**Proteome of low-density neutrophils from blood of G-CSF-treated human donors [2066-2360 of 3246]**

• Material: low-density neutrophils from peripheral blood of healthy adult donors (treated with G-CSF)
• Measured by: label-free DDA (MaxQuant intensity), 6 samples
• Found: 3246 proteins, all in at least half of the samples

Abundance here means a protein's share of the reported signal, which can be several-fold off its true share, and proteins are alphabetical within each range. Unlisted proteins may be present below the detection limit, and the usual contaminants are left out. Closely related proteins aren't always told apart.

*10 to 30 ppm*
• AAAS
• AAK1
• ACACA
• ACSS2
• ADA
• ADISSP
• AIP
• AKT2
• ALDH3B1
• ALDH6A1
• ALG2
• ANKRD22
• AP2A2
• ARFGAP2
• ARSB
• ATE1
• ATOX1
• ATP5PF
• ATP6AP2
• BABAM2
• BCL2L13
• BLOC1S1
• BMX
• BRCC3
• BRIX1
• BRK1
• C11orf54
• CAMP
• CARS2
• CASP1
• CBR1
• CCDC22
• CD2BP2
• CD48
• CD55
• CD58
• CDK2/CDK3
• CDK5
• CHAMP1
• CHERP
• CIAO1
• CIAPIN1
• CIRBP
• CLASP2
• CLCN7
• COMMD4
• CORO1B
• CPSF2
• CRYBG1
• CSTF3
• CTBP2
• CTR9
• CWC22
• CYB5R1
• DCK
• DCTN4
• DCXR
• DDX41
• DDX55
• DHCR24
• DHRS1
• DIABLO
• DICER1
• DLAT
• DMXL2
• DNAJB1
• DPM1
• DTX3L
• DYNLRB1/DYNLRB2
• ECHDC1
• ECI1
• EDC4
• EEFSEC
• EGLN1
• EHBP1L1
• EIF4B
• EIF4E2
• EIF4G3
• EMC2
• ENPP4
• ENTPD1
• EPHX1
• ERG
• ETV6
• EXOC1
• EXOC3
• EXOC4
• EXOSC4
• EXOSC9
• FAM162A
• FCGR1A/FCGR1BP
• FRYL
• FSTL3
• FTH1
• FTO
• FXR2
• GALK2
• GALNT7
• GMDS
• GNG5
• GNPAT
• GOLGB1
• GPAA1
• GSK3A
• GTPBP1
• HECTD3
• HM13
• HMGCL
• HMGN1
• HOOK3
• HSP90AA4P
• IAH1
• IFI30
• IGLC3/IGLC2/IGLC1/…
• IKBKG
• ILVBL
• IPO4
• IPO9
• ISOC1
• KDM1A
• KDM6A
• KIF1B
• KIF2A
• LACTB
• LAMTOR1
• LAMTOR2
• LAMTOR4
• LANCL2
• LGALS9
• LILRA3
• LILRB3
• LRCH4
• LZIC
• MAP2K4
• MARK2
• MDC1
• MEFV
• MFN2
• MGAT1
• MICU1
• MIER1
• MMP25
• MPG
• MPP2
• MRPL1
• MRPL38
• MRPL44
• MRPL9
• MT-ATP8
• MTREX
• MYCBP2
• MYD88
• MYH16
• NCBP3
• NCOA5
• NDUFA2
• NDUFAB1
• NDUFB9
• NEDD4
• NEK9
• NHLRC2
• NHP2
• NIF3L1
• NIPBL
• NPLOC4
• NUBP2
• NUDCD2
• NUDT4
• NUMB
• NUP153
• NUP160
• NUP85
• OSGEP
• OVCA2
• PAF1
• PCYOX1
• PDPK1/PDPK2P
• PEAK3
• PEF1
• PELP1
• PEPD
• PFKFB3
• PFKP
• PGM2L1
• PGRMC2
• PHF5A
• PHKA2
• PIGS
• PITRM1
• PMPCA
• PMPCB
• PNKP
• PNPO
• POLR2E
• POLR2G
• PPID
• PPIP5K2
• PPM1F
• PPP1R9B
• PPP2R5C
• PPP4R1
• PPP4R2
• PPP4R3A
• PPT1
• PRIM2
• PRKRA
• PRPSAP1
• PRR14L
• PSIP1
• PSMB10
• PSMD10
• PSME3IP1
• PTBP3
• PTDSS1
• PTGES2
• PTP4A2/PTP4A1
• PWP2
• RAB3GAP1
• RAD23A
• RAE1
• RBM26
• RBMS1/RBMS3
• RBPJ
• RFC3
• RGS14
• RHEB
• RIN3
• RMDN1
• RNF20
• RNF40
• RNGTT
• RRAGC/RRAGD
• SAP18
• SCAMP3
• SCCPDH
• SCYL2
• SEC61G
• SEC62
• SEPTIN11
• SIGLEC14
• SIN3A
• SIRT2
• SLC38A10
• SLIRP
• SMARCB1
• SMARCD2
• SNRPC
• SPC24
• STBD1
• STX3
• SULT1A1/SULT1A2/SULT1A4/…
• SYNE2
• SYNJ1
• TAP2
• TBC1D10B
• TBK1
• TERF2
• TFG
• THOC3
• THYN1
• TMX3
• TNFAIP2
• TP53I11
• TRAPPC5
• TRAPPC8
• TRMT10C
• TRRAP
• TSPAN14
• TTC1
• TTC39C
• TUBGCP2
• TUT7
• UAP1
• UBXN1
• UBXN4
• UHRF1
• UQCRFS1
• USP24
• USP39
• USP4
• USP47
• VPS13C
• VPS18
• VPS33A
• VPS33B
• VPS37B
• VPS8
• VTI1B
• WBP11
• WDR82
• XPO6
• XRCC4
• ZC3H11A
• ZC3H15
• ZRANB2